## Angptl6 Angiopoietin-related protein 6, Mus musculus

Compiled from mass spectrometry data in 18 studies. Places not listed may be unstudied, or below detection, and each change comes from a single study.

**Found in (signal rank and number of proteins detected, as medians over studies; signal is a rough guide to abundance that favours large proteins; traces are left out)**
• blood plasma: no. 540 of 960 (7 studies, 290 to 1500)
• liver: no. 3500 of 6100 (10 studies, middle half 2500 to 4200)

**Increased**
• NPLC0393 vs no NPLC0393, both with CCl4 — liver of male C57BL/6 mice — 1.8× (n=3)
• hepatocyte Tsc1 knockout vs wild type — livers of adult female mice after 24 h fasting — 1.5× (n=4)

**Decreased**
• 5 days after Trypanosoma brucei brucei infection vs before infection, in control Black mice — blood plasma of C57BL/6 (Black) mice — quantified only in Black, uninfected (n=4)
• 5 days after Trypanosoma brucei brucei infection vs before infection, in haptoglobin-knockout mice — blood plasma of haptoglobin-knockout mice — quantified only in Hp-/-, uninfected (n=4)
• CCl4 vs olive oil control — liver of male C57BL/6 mice — 2.9× (n=3)
• hepatocyte Tsc1 knockout with RagA GTP vs wild type — livers of adult female mice after 24 h fasting — 1.4× (n=4)